Desulfoferrodoxin, ferrous iron-binding site (rbo), Methanococcus maripaludis

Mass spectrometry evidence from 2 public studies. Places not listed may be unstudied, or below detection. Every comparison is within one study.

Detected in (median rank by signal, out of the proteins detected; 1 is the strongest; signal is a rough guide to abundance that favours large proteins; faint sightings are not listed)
cultured cells: #460 of 1200 (2 studies, 450 to 470)
cultured cells (Methanococcus maripaludis with Desulfovibrio vulgaris): #860 of 3000 (1 study)

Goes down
HR2 coculture sample 300 vs ancestral coculture [syntrophic coculture of Methanococcus maripaludis and Desulfovibrio vulgaris]: 1.6× (n=5)